TMEM160 Transmembrane protein 160 in Bos taurus [Q24JY6]

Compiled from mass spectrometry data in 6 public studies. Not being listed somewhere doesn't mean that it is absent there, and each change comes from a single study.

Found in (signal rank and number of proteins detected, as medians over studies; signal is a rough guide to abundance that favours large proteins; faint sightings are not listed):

4-6 cell embryo  no. 450 of 1600 (1 study)
8-12 cell embryo  no. 540 of 1600 (1 study)
oocytes  no. 350 of 560 (1 study)
embryo  no. 680 of 1700 (1 study)
blastocyst  no. 830 of 2200 (2 studies, 510 to 1200)
myoblasts  no. 2700 of 4800 (1 study)
kidney  no. 3300 of 5200 (1 study)